Title: PA14_59845 (DUF2845 domain-containing protein), Pseudomonas aeruginosa [A0A0H2ZM14]

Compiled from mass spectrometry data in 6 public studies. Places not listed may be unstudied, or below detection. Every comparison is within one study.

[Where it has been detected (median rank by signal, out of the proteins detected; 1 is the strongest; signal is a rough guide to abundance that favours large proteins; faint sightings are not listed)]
- cultured cells: no. 1100 of 2600 (5 studies, 910 to 1300)

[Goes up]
- Pseudomonas aeruginosa PA14 liquid cultures | 6 h vs 1 h of growth | 3.8× (n=4)

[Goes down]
- Pseudomonas aeruginosa UCBPP-PA14 cells in MOPS minimal medium | 24 h carbon starvation (after nitrogen starvation) vs 48 h nitrogen starvation | 1.6× (n=4)
- Pseudomonas aeruginosa UCBPP-PA14 cells in MOPS minimal medium | nutrient-replete growth vs 48 h nitrogen starvation | 2.7× (n=4)